## Flavobacterium johnsoniae remB (RemB)

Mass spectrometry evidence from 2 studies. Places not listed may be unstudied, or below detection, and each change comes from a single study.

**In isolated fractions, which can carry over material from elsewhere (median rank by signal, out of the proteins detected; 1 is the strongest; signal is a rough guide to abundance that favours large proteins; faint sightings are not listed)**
• cultured cells, outer membrane [rank 120 of 1800 (1 study)]
• cultured cells, membranes [rank 440 of 1600 (1 study)]

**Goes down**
• BamA depletion (aTC removed 6 h) vs BamA induced (with aTC) [membranes of Flavobacterium johnsoniae UW101 bamA depletion strain grown in CYE medium]: 10x (n=3)